# ELOA (Elongin-A) in Sus scrofa

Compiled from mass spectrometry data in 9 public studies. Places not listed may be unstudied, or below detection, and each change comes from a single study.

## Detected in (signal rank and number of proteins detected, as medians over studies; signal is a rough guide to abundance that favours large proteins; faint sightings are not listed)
pancreatic ductal organoids; #2500 of 8300 (1 study)
jejunum; #2300 of 3500 (1 study)
pituitary gland; #3200 of 6400 (1 study)
right ventricle; #3200 of 5000 (1 study)
left atrium; #3300 of 5200 (1 study)
left ventricle; #3300 of 5000 (1 study)
right atrium; #3400 of 5200 (1 study)
pancreas; #3800 of 6500 (2 studies, 3800 to 3900)
endometrium; #3600 of 5100 (1 study)
liver; #3800 of 5600 (1 study)
anterior pituitary cells; #4100 of 6400 (1 study)